== SPAC869.05c (Probable sulfate permease C869.05c) in Schizosaccharomyces pombe ==

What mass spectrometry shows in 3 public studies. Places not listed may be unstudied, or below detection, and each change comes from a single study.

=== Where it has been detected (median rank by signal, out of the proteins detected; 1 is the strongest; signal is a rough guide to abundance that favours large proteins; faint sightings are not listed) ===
- cultured cells; #1800 of 3000 (2 studies, 1200 to 2400)

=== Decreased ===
- thiamine (3 h, slp1 repression) vs no thiamine (3 h), in fission yeast p41-nmt1:slp1 cells grown in EMM: 1.8× (n=4)
- thiamine (4 h, slp1 repression) vs 0 h, in fission yeast p41-nmt1:slp1 cells grown in EMM: 1.8× (n=4)
- thiamine (5 h, slp1 repression) vs 0 h, in fission yeast p41-nmt1:slp1 cells grown in EMM: 1.8× (n=4)
- thiamine (6 h, slp1 repression) vs 0 h, in fission yeast p41-nmt1:slp1 cells grown in EMM: 1.9× (n=4)
- phosphate starvation for 12 h vs phosphate-replete medium, in culture medium of Schizosaccharomyces pombe cells grown in defined synthetic medium for 12 h: 1.7× (n=3)